Streptavidin pull-down of dominant-negative Zbtb2-HAF in wild-type mouse TNG-A embryonic stem cells

Zbtb2 is a BTB/POZ zinc finger transcription factor involved in mouse embryonic stem cell differentiation. Zbtb2-HAF is a tagged version of Zbtb2 that acts as a dominant negative. It was induced with doxycycline in wild-type TNG-A embryonic stem cells expressing the biotin ligase BirA and captured from nuclear lysates on streptavidin beads. Cells without bait plasmid were the background control.

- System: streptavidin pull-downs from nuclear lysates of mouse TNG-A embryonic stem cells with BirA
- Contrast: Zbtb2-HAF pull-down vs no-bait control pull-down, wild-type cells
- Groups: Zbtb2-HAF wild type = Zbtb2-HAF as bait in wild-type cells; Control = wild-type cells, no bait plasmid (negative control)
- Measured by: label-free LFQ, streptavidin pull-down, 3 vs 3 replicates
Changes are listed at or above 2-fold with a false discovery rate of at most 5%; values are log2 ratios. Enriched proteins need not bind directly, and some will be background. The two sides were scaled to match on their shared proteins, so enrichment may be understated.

Of 27 proteins compared, 14 were enriched.

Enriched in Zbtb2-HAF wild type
- H4c1 – Histone H4  +2.8, 3/3 agree
- Hist1h2bp/H2bc12/H2bc4/… – Histone H2B type 1-P  +2.2, 3/3 agree

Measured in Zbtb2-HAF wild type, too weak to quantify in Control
- Zbtb2 – Zinc finger and BTB domain containing 2  3/3 replicates
- H1-2 – Histone H1.2  3/3 replicates
- Rbmxl1/Rbmx – RNA binding motif protein, X-linked-like-1  3/3 replicates
- Znf639 – Zinc finger protein 639  3/3 replicates
- Ubn2 – Ubinuclein-2  3/3 replicates
- Rbbp4 – Histone-binding protein RBBP4  3/3 replicates
- Trim28 – Transcription intermediary factor 1-beta  3/3 replicates
- Chd4 – Chromodomain-helicase-DNA-binding protein 4  3/3 replicates
- Chtop – Chromatin target of PRMT1 protein  3/3 replicates
- Ncl – Nucleolin  3/3 replicates
- Hira – Protein HIRA  3/3 replicates
- Rbmxl2  3/3 replicates

The construct co-purifies with the HIRA complex (Hira, Ubn2), NuRD subunits (Chd4, Rbbp4), Znf639, and the transcriptional corepressor Trim28. Histones H4, H2B and H1.2 are enriched, and several RNA-binding proteins such as Chtop, Rbmx and nucleolin are also present. These may reflect chromatin or RNA carried along in the capture.